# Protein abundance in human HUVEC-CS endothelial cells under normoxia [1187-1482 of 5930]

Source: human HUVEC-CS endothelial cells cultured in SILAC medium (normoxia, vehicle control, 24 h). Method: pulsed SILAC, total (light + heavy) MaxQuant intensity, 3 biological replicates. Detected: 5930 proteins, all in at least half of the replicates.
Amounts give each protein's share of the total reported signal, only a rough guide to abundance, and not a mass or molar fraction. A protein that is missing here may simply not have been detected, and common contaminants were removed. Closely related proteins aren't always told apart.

TCOF1: 90 ppm; FXR1: 90 ppm; GFM1: 90 ppm; PSMB3: 90 ppm; SLC1A5: 90 ppm; UQCRFS1: 89 ppm; SMU1: 89 ppm; DNM2: 89 ppm; DNPEP: 89 ppm; MAP7D1: 89 ppm; CTSB: 89 ppm; SNRPGP15/SNRPG: 89 ppm; TOMM22: 89 ppm; NPC2: 88 ppm; PACSIN2: 88 ppm; TJP1: 88 ppm; MTDH: 88 ppm; BCLAF1: 88 ppm; ECH1: 87 ppm; COX7A2: 87 ppm; PTPA: 87 ppm; TCEA1: 87 ppm; SCP2: 87 ppm; SDCBP: 87 ppm.
RAD50: 87 ppm; P4HA2: 87 ppm; PTPN1: 87 ppm; HMGB3: 87 ppm; WDR77: 87 ppm; LSM2: 87 ppm; PDS5A: 86 ppm; ACAA1: 86 ppm; LRRFIP1: 86 ppm; ARHGAP1: 86 ppm; CCNB1: 86 ppm; NUP133: 86 ppm; EIF1AX/EIF1AY: 86 ppm; CRIP2: 86 ppm; USP9X: 86 ppm; TRIP12: 86 ppm; POLR2H: 85 ppm; UBA6: 85 ppm; SRSF11: 85 ppm; ARPC3: 85 ppm; ZFR: 85 ppm; VPS29: 85 ppm; CZIB: 85 ppm; DHFR: 85 ppm.
ILKAP: 84 ppm; PNN: 84 ppm; SLC25A24: 84 ppm; NUP62: 84 ppm; PRRC2A: 84 ppm; YTHDF2: 84 ppm; AK1: 84 ppm; FECH: 83 ppm; SVIL: 83 ppm; DUSP3: 83 ppm; UBE2V2: 83 ppm; XPO5: 83 ppm; SH3GL1: 83 ppm; CHMP5: 83 ppm; RBM10: 83 ppm; PSMG1: 83 ppm; TRIP6: 83 ppm; PPIF: 83 ppm; IQGAP3: 83 ppm; SGTA: 83 ppm; SZRD1: 82 ppm; LIG1: 82 ppm; AP1B1: 82 ppm; TFAM: 82 ppm.
LAMB1: 82 ppm; RHOT2: 82 ppm; EXOSC10: 82 ppm; CYCS: 82 ppm; PPP2R5D: 82 ppm; LIN7C: 82 ppm; ATL3: 81 ppm; ATP1B3: 81 ppm; OSBP: 81 ppm; PGM2: 81 ppm; PPAT: 81 ppm; CYB5A: 81 ppm; NUP205: 81 ppm; POLR1G: 81 ppm; RPS15: 81 ppm; GNPNAT1: 80 ppm; NDUFV1: 80 ppm; BAG6: 80 ppm; MCCC2: 80 ppm; DNAJC9: 80 ppm; IGF2BP3: 80 ppm; UCK2: 80 ppm; MOV10: 80 ppm; TSN: 80 ppm.
RNPS1: 80 ppm; VPS4A: 79 ppm; HK2: 79 ppm; SH3BGRL: 79 ppm; SNX12: 79 ppm; PMPCA: 79 ppm; CASK: 79 ppm; LIMS1: 79 ppm; SRP54: 79 ppm; RRP12: 78 ppm; ARF6: 78 ppm; MND1: 78 ppm; NPLOC4: 78 ppm; MYDGF: 78 ppm; SHPK: 78 ppm; ATP6V1B2: 78 ppm; CPOX: 78 ppm; GFUS: 77 ppm; ARF4: 77 ppm; RRP1B: 77 ppm; SDF4: 77 ppm; NHP2: 77 ppm; HADH: 77 ppm; NOB1: 77 ppm.
MRPS7: 77 ppm; PFDN4: 76 ppm; FAM50A: 76 ppm; NCBP1: 76 ppm; TPP2: 76 ppm; OSGIN1: 76 ppm; TRIO: 76 ppm; YAP1: 76 ppm; RPAP3: 76 ppm; ZNF326: 76 ppm; TM9SF4: 76 ppm; RNF20: 76 ppm; HMGB2: 75 ppm; RRS1: 75 ppm; ITCH: 75 ppm; SNRPA: 75 ppm; ACP1: 75 ppm; SNRPE: 75 ppm; PIN1: 74 ppm; SF3B6: 74 ppm; ZC3H15: 74 ppm; LUC7L3: 74 ppm; IRF2BPL: 74 ppm; GAR1: 74 ppm.
COPS3: 74 ppm; AHCYL1: 74 ppm; SART1: 74 ppm; PAIP1: 74 ppm; DENR: 74 ppm; ADRM1: 74 ppm; HEXB: 74 ppm; QKI: 74 ppm; NMT1: 74 ppm; TIAL1: 73 ppm; NCKAP1: 73 ppm; PLXNB2: 73 ppm; HDAC1: 73 ppm; IKBIP: 73 ppm; CUL1: 73 ppm; NRDC: 73 ppm; ARPC5L: 73 ppm; PPP6C: 73 ppm; KIF20A: 73 ppm; MAP1LC3B/MAP1LC3B2: 72 ppm; FKBP2: 72 ppm; EEF1E1: 72 ppm; SMARCC2: 72 ppm; TUBG1/TUBG2: 72 ppm.
IDH3A: 72 ppm; OXCT1: 72 ppm; SMARCE1: 72 ppm; PPP6R3: 72 ppm; SPATS2L: 72 ppm; ABR: 72 ppm; ILK: 72 ppm; LPP: 72 ppm; THOP1: 72 ppm; DSG2: 72 ppm; NFKB2: 72 ppm; USP15: 72 ppm; NAA50: 71 ppm; STK26: 71 ppm; PSMD8: 71 ppm; PRDX2: 71 ppm; TIMM44: 71 ppm; NOMO2/NOMO3/NOMO1: 71 ppm; NUP214: 71 ppm; PRPF31: 71 ppm; RBM12: 71 ppm; POLR2A: 71 ppm; PRPF4: 71 ppm; AK4: 71 ppm.
PEPD: 71 ppm; ADAM10: 71 ppm; TOMM40: 71 ppm; MRPL37: 70 ppm; BCCIP: 70 ppm; DYNC1LI2: 70 ppm; ELP1: 70 ppm; NUP98: 70 ppm; ACADM: 70 ppm; TAX1BP3: 70 ppm; FHOD1: 70 ppm; COPG2: 70 ppm; SNX2: 70 ppm; POLDIP3: 70 ppm; ATP6V0D1: 70 ppm; TIMM50: 69 ppm; NAPRT: 69 ppm; PAWR: 69 ppm; OGT: 69 ppm; TRA2A: 69 ppm; HSPBP1: 69 ppm; CARHSP1: 69 ppm; VTA1: 69 ppm; CORO7-PAM16: 69 ppm.
NNT: 69 ppm; ARFGEF2: 69 ppm; TFG: 68 ppm; ZPR1: 68 ppm; GSTK1: 68 ppm; SEC24C: 68 ppm; CYRIB: 68 ppm; PRKAR1A: 68 ppm; LRRC40: 68 ppm; PLK1: 68 ppm; DIS3: 68 ppm; RBM4: 68 ppm; UPP1: 68 ppm; LAMP1: 68 ppm; DDX47: 68 ppm; POLA1: 68 ppm; NIFK: 67 ppm; PITRM1: 67 ppm; EPS8L2: 67 ppm; EXOSC6: 67 ppm; KLC1: 67 ppm; LSM8: 67 ppm; ZNRD2: 67 ppm; RAB3GAP2: 67 ppm.
NNMT: 66 ppm; NDUFA10: 66 ppm; SUPT6H: 66 ppm; ARHGEF2: 66 ppm; DR1: 66 ppm; EBP: 66 ppm; SYAP1: 66 ppm; RACGAP1: 66 ppm; CHERP: 66 ppm; GIGYF2: 66 ppm; ZW10: 65 ppm; ARFGAP2: 65 ppm; RAB10: 65 ppm; RRM1: 65 ppm; TBCE: 65 ppm; LAS1L: 65 ppm; NUP107: 65 ppm; SCAMP3: 65 ppm; RAB3GAP1: 65 ppm; LUZP1: 65 ppm; NAGK: 65 ppm; EIF2B3: 65 ppm; TRIP10: 65 ppm; PTGES2: 65 ppm.
PSMD10: 65 ppm; CTNNBL1: 64 ppm; WDR12: 64 ppm; HRAS: 64 ppm; CCDC47: 64 ppm; ANKFY1: 64 ppm; FBLIM1: 64 ppm; UBQLN1: 64 ppm; CLIP1: 64 ppm; ENOPH1: 64 ppm; TMEM43: 64 ppm; FDXR: 64 ppm; TJP2: 63 ppm; DAP3: 63 ppm; SEC23A: 63 ppm; POR: 63 ppm; SF3B4: 63 ppm; PQBP1: 63 ppm; CNP: 63 ppm; BTF3L4: 63 ppm; INF2: 63 ppm; LYPLA2: 63 ppm; LSM3: 63 ppm; RBM28: 63 ppm.
CDK6: 63 ppm; OAS3: 62 ppm; ABRACL: 62 ppm; ETHE1: 62 ppm; DECR1: 62 ppm; RAB1A: 62 ppm; NOL6: 62 ppm; PPP2R2A: 62 ppm.